Sus scrofa ARID1B (AT-rich interaction domain 1B)

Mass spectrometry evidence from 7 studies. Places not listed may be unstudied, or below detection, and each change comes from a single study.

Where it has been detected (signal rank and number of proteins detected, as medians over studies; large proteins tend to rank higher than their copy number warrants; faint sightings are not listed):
pancreatic ductal organoids; rank 3100 of 8300 (1 study)
granulosa cells; rank 2400 of 4300 (1 study)
anterior pituitary cells; rank 3200 of 6400 (1 study)
pituitary gland; rank 3400 of 6400 (1 study)
endometrium; rank 3500 of 5100 (1 study)
pancreas; rank 4300 of 6500 (2 studies, 4200 to 4300)